**Whole-cell proteome of Escherichia coli BL21(DE3) expressing putative anaerobic-fungal carbohydrate-active enzymes [1-261 of 1571]**

Escherichia coli BL21(DE3) cultures were grown in 96-well plates, each carrying a plasmid for a different putative carbohydrate-active enzyme from the horse-gut anaerobic fungus Piromyces finnis. Expression was induced with IPTG for one hour. The screen aimed to find fungal enzymes that E. coli produces at high levels in soluble form, and it used the small heat-shock protein IbpA as a sign of misfolding stress. This page averages all these cultures, so each fungal protein contributes from only one culture and the host proteome dominates.

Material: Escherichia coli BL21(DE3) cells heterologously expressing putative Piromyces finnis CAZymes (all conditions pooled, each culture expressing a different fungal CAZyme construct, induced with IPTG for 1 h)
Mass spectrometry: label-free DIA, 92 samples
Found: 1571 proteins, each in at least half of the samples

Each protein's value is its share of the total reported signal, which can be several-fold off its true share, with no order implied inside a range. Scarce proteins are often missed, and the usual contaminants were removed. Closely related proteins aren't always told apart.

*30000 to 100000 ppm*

| gene | protein name |
| --- | --- |
| tufA/tufB | Elongation factor Tu 1 |

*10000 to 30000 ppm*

| gene | protein name |
| --- | --- |
| acnB | Aconitate hydratase B |
| dnaK | Chaperone protein DnaK |
| fusA | Elongation factor G |
| gapA | Glyceraldehyde-3-phosphate dehydrogenase A |
| gatZ | D-tagatose-1,6-bisphosphate aldolase subunit GatZ |
| groEL | Chaperonin GroEL |
| icd | Isocitrate dehydrogenase [NADP] |
| ompA | Outer membrane protein A |
| tnaA | Tryptophanase |

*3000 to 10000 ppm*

| gene name | name |
| --- | --- |
| aceA | Isocitrate lyase |
| aceE | Pyruvate dehydrogenase E1 component |
| aceF | Dihydrolipoyllysine-residue acetyltransferase component of pyruvate dehydrogenase complex |
| adhE | Bifunctional aldehyde-alcohol dehydrogenase AdhE |
| ahpC | Alkyl hydroperoxide reductase C |
| alaS | Alanine--tRNA ligase |
| aldA | Lactaldehyde dehydrogenase |
| aspA | Aspartate ammonia-lyase |
| aspC | Aspartate aminotransferase |
| atpA | ATP synthase subunit alpha |
| atpD | ATP synthase subunit beta |
| clpB | Chaperone protein ClpB |
| cspC | Cold shock-like protein CspC |
| dps | DNA protection during starvation protein |
| eno | Enolase |
| fbaA | Fructose-bisphosphate aldolase class 2 |
| gatD | Galactitol 1-phosphate 5-dehydrogenase |
| gcvP | Glycine dehydrogenase (decarboxylating) |
| gltA | Citrate synthase |
| gpmA | 2,3-bisphosphoglycerate-dependent phosphoglycerate mutase |
| hslU | ATP-dependent protease ATPase subunit HslU |
| hupA | DNA-binding protein HU-alpha |
| hupB | DNA-binding protein HU-beta |
| infB | Translation initiation factor IF-2 |
| lpdA | Dihydrolipoyl dehydrogenase |
| malE | Maltose/maltodextrin-binding periplasmic protein |
| mdh | Malate dehydrogenase |
| nuoC | NADH-quinone oxidoreductase subunit C/D |
| nuoG | NADH-quinone oxidoreductase subunit G |
| oppA | Periplasmic oligopeptide-binding protein OppA |
| pckA | Phosphoenolpyruvate carboxykinase (ATP) |
| pgk | Phosphoglycerate kinase |
| pnp | Polyribonucleotide nucleotidyltransferase |
| ppsA | Phosphoenolpyruvate synthase |
| purA | Adenylosuccinate synthetase |
| putA | Bifunctional protein PutA |
| rho | Transcription termination factor Rho |
| rplA | Large ribosomal subunit protein uL1 |
| rplB | Large ribosomal subunit protein uL2 |
| rplC | Large ribosomal subunit protein uL3 |
| rplD | Large ribosomal subunit protein uL4 |
| rplE | Large ribosomal subunit protein uL5 |
| rplF | Large ribosomal subunit protein uL6 |
| rplI | Large ribosomal subunit protein bL9 |
| rplJ | Large ribosomal subunit protein uL10 |
| rplL | Large ribosomal subunit protein bL12 |
| rpoA | DNA-directed RNA polymerase subunit alpha |
| rpoB | DNA-directed RNA polymerase subunit beta |
| rpoC | DNA-directed RNA polymerase subunit beta' |
| rpsA | Small ribosomal subunit protein bS1 |
| rpsC | Small ribosomal subunit protein uS3 |
| rpsD | Small ribosomal subunit protein uS4 |
| rpsE | Small ribosomal subunit protein uS5 |
| rpsG | Small ribosomal subunit protein uS7 |
| rpsJ | Small ribosomal subunit protein uS10 |
| sdhA | Succinate dehydrogenase flavoprotein subunit |
| sodB | Superoxide dismutase [Fe] |
| sucA | 2-oxoglutarate dehydrogenase E1 component |
| sucB | Dihydrolipoyllysine-residue succinyltransferase component of 2-oxoglutarate dehydrogenase complex |
| sucC | Succinate--CoA ligase [ADP-forming] subunit beta |
| sucD | Succinate--CoA ligase [ADP-forming] subunit alpha |
| tig | Trigger factor |
| tsf | Elongation factor Ts |

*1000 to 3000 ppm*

| gene | description |
| --- | --- |
| accA | Acetyl-coenzyme A carboxylase carboxyl transferase subunit alpha |
| accC | Biotin carboxylase |
| accD | Acetyl-coenzyme A carboxylase carboxyl transferase subunit beta |
| ackA | Acetate kinase |
| acnA | Aconitate hydratase A |
| acpP | Acyl carrier protein |
| acrA | Multidrug efflux pump subunit AcrA |
| acs | Acetyl-coenzyme A synthetase |
| adk | Adenylate kinase |
| aldB | Aldehyde dehydrogenase B |
| ansA | L-asparaginase 1 |
| arcA | Aerobic respiration control protein ArcA |
| argG | Argininosuccinate synthase |
| argH | Argininosuccinate lyase |
| arnA | Bifunctional polymyxin resistance protein ArnA |
| asd | Aspartate-semialdehyde dehydrogenase |
| asnS | Asparagine--tRNA ligase |
| aspS | Aspartate--tRNA ligase |
| atpF | ATP synthase subunit b |
| bamA | Outer membrane protein assembly factor BamA |
| carB | Carbamoyl phosphate synthase large chain |
| clpA | ATP-dependent Clp protease ATP-binding subunit ClpA |
| clpX | ATP-dependent Clp protease ATP-binding subunit ClpX |
| crp | DNA-binding transcriptional dual regulator CRP |
| crr | PTS system glucose-specific EIIA component |
| cydA | Cytochrome bd-I ubiquinol oxidase subunit 1 |
| cysK | Cysteine synthase A |
| dapD | 2,3,4,5-tetrahydropyridine-2,6-dicarboxylate N-succinyltransferase |
| deaD | ATP-dependent RNA helicase DeaD |
| deoB | Phosphopentomutase |
| deoD | Purine nucleoside phosphorylase DeoD-type |
| eptC | Phosphoethanolamine transferase EptC |
| ettA | Energy-dependent translational throttle protein EttA |
| fabB | 3-oxoacyl-[acyl-carrier-protein] synthase 1 |
| fabF | 3-oxoacyl-[acyl-carrier-protein] synthase 2 |
| fabG | 3-oxoacyl-[acyl-carrier-protein] reductase FabG |
| fabI | Enoyl-[acyl-carrier-protein] reductase [NADH] FabI |
| fklB | FKBP-type 22 kDa peptidyl-prolyl cis-trans isomerase |
| fkpA | FKBP-type peptidyl-prolyl cis-trans isomerase FkpA |
| ftsH | ATP-dependent zinc metalloprotease FtsH |
| ftsZ | Cell division protein FtsZ |
| fumA/fumB | Fumarate hydratase class I, aerobic |
| gatA | PTS system galactitol-specific EIIA component |
| gcvT | Aminomethyltransferase |
| glcB | Malate synthase G |
| glmS | Glutamine--fructose-6-phosphate aminotransferase [isomerizing] |
| glnA | Glutamine synthetase |
| glnH | Glutamine-binding periplasmic protein |
| glnS | Glutamine--tRNA ligase |
| glpK | Glycerol kinase |
| gltI | Glutamate/aspartate import solute-binding protein |
| glyA | Serine hydroxymethyltransferase |
| glyS | Glycine--tRNA ligase beta subunit |
| gnd | 6-phosphogluconate dehydrogenase, decarboxylating |
| groES | Co-chaperonin GroES |
| guaA | GMP synthase [glutamine-hydrolyzing] |
| guaB | Inosine-5'-monophosphate dehydrogenase |
| gyrA | DNA gyrase subunit A |
| gyrB | DNA gyrase subunit B |
| hflK | Modulator of FtsH protease HflK |
| hisS | Histidine--tRNA ligase |
| hns | DNA-binding protein H-NS |
| htpG | Chaperone protein HtpG |
| ibpA | Small heat shock protein IbpA |
| ibpB | Small heat shock protein IbpB |
| ileS | Isoleucine--tRNA ligase |
| ilvC | Ketol-acid reductoisomerase (NADP(+)) |
| infC | Translation initiation factor IF-3 |
| iscS | Cysteine desulfurase IscS |
| katE | Catalase HPII |
| katG | Catalase-peroxidase |
| kbl | 2-amino-3-ketobutyrate coenzyme A ligase |
| lacI | Lactose operon repressor |
| lepA | Elongation factor 4 |
| leuS | Leucine--tRNA ligase |
| lpp | Major outer membrane lipoprotein Lpp |
| lysS/lysU | Lysine--tRNA ligase |
| lysU | Lysine--tRNA ligase, heat inducible |
| maeB | NADP-dependent malic enzyme |
| malP | Maltodextrin phosphorylase |
| metE | 5-methyltetrahydropteroyltriglutamate--homocysteine methyltransferase |
| metG | Methionine--tRNA ligase |
| minD | Septum site-determining protein MinD |
| ndk | Nucleoside diphosphate kinase |
| nuoF | NADH-quinone oxidoreductase subunit F |
| nusA | Transcription termination/antitermination protein NusA |
| pepB | Peptidase B |
| pepD | Cytosol non-specific dipeptidase |
| pepN | Aminopeptidase N |
| pepQ | Xaa-Pro dipeptidase |
| pflB | Formate acetyltransferase 1 |
| pgm | Phosphoglucomutase |
| pheT | Phenylalanine--tRNA ligase beta subunit |
| ppc | Phosphoenolpyruvate carboxylase |
| prlC | Oligopeptidase A |
| proS | Proline--tRNA ligase |
| prs | Ribose-phosphate pyrophosphokinase |
| pta | Phosphate acetyltransferase |
| ptsI | Phosphoenolpyruvate-protein phosphotransferase |
| pykA | Pyruvate kinase II |
| pykF | Pyruvate kinase I |
| pyrG | CTP synthase |
| recA | Protein RecA |
| rne | Ribonuclease E |
| rplK | Large ribosomal subunit protein uL11 |
| rplM | Large ribosomal subunit protein uL13 |
| rplN | Large ribosomal subunit protein uL14 |
| rplO | Large ribosomal subunit protein uL15 |
| rplP | Large ribosomal subunit protein uL16 |
| rplQ | Large ribosomal subunit protein bL17 |
| rplR | Large ribosomal subunit protein uL18 |
| rplS | Large ribosomal subunit protein bL19 |
| rplT | Large ribosomal subunit protein bL20 |
| rplU | Large ribosomal subunit protein bL21 |
| rplV | Large ribosomal subunit protein uL22 |
| rplX | Large ribosomal subunit protein uL24 |
| rplY | Large ribosomal subunit protein bL25 |
| rpmB | Large ribosomal subunit protein bL28 |
| rpmC | Large ribosomal subunit protein uL29 |
| rpmD | Large ribosomal subunit protein uL30 |
| rpsB | Small ribosomal subunit protein uS2 |
| rpsF | Small ribosomal subunit protein bS6 |
| rpsH | Small ribosomal subunit protein uS8 |
| rpsI | Small ribosomal subunit protein uS9 |
| rpsK | Small ribosomal subunit protein uS11 |
| rpsL | Small ribosomal subunit protein uS12 |
| rpsM | Small ribosomal subunit protein uS13 |
| rpsQ | Small ribosomal subunit protein uS17 |
| rpsS | Small ribosomal subunit protein uS19 |
| sdhB | Succinate dehydrogenase iron-sulfur subunit |
| secA | Protein translocase subunit SecA |
| secD | Protein translocase subunit SecD |
| serC | Phosphoserine aminotransferase |
| serS | Serine--tRNA ligase |
| sspA | Stringent starvation protein A |
| sthA | Soluble pyridine nucleotide transhydrogenase |
| surA | Chaperone SurA |
| talB | Transaldolase B |
| tdh | L-threonine 3-dehydrogenase |
| thrS | Threonine--tRNA ligase |
| tktA | Transketolase 1 |
| tpx | Thiol peroxidase |
| tyrS | Tyrosine--tRNA ligase |
| valS | Valine--tRNA ligase |
| yfiF | Uncharacterized tRNA/rRNA methyltransferase YfiF |
| zapG | Z-ring associated protein G |

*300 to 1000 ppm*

| gene | protein name |
| --- | --- |
| add | Adenosine deaminase |
| ahpF | Alkyl hydroperoxide reductase subunit F |
| arnB | UDP-4-amino-4-deoxy-L-arabinose--oxoglutarate aminotransferase |
| bfr | Bacterioferritin |
| clpP | ATP-dependent Clp protease proteolytic subunit |
| dadA | D-amino acid dehydrogenase |
| dapA | 4-hydroxy-tetrahydrodipicolinate synthase |
| frr | Ribosome-recycling factor |
| glrR | Transcriptional regulatory protein GlrR |
| gltX | Glutamate--tRNA ligase |
| hemL | Glutamate-1-semialdehyde 2,1-aminomutase |
| hflC | Modulator of FtsH protease HflC |
| ihfA | Integration host factor subunit alpha |
| ispG | 4-hydroxy-3-methylbut-2-en-1-yl diphosphate synthase (flavodoxin) |
| kdsA | 2-dehydro-3-deoxyphosphooctonate aldolase |
| lrp | Leucine-responsive regulatory protein |
| malK | Maltose/maltodextrin import ATP-binding protein MalK |
| metH | Methionine synthase |
| metK | S-adenosylmethionine synthase |
| mreB | Cell shape-determining protein MreB |
| mtlA | PTS system mannitol-specific EIICBA component |
| oppF | Oligopeptide transport ATP-binding protein OppF |
| pal | Peptidoglycan-associated lipoprotein |
| pepA | Cytosol aminopeptidase |
| pepP | Xaa-Pro aminopeptidase |
| pfkA | ATP-dependent 6-phosphofructokinase isozyme 1 |
| phoP | Transcriptional regulatory protein PhoP |
| ppiD | Periplasmic chaperone PpiD |
| ribE | 6,7-dimethyl-8-ribityllumazine synthase |
| rnr | Ribonuclease R |
| rpmA | Large ribosomal subunit protein bL27 |
| rpoD | RNA polymerase sigma factor RpoD |
| rpoZ | DNA-directed RNA polymerase subunit omega |
| rpsO | Small ribosomal subunit protein uS15 |
| rpsP | Small ribosomal subunit protein bS16 |
| rpsR | Small ribosomal subunit protein bS18 |
| rpsU | Small ribosomal subunit protein bS21 |
| udp | Uridine phosphorylase |
| uspA | Universal stress protein A |
| ybeZ | PhoH-like protein |
| yidC | Membrane protein insertase YidC |
| ytfQ | Galactofuranose-binding protein YtfQ |

The most abundant proteins are core host machinery: elongation factor Tu, glycolytic and TCA-cycle enzymes, ribosomal proteins and RNA polymerase. The chaperones DnaK, GroEL and ClpB rank near the top, which fits the folding load that overexpressed foreign proteins place on the host. No single fungal construct reaches the top ranks, because each was expressed in a different culture.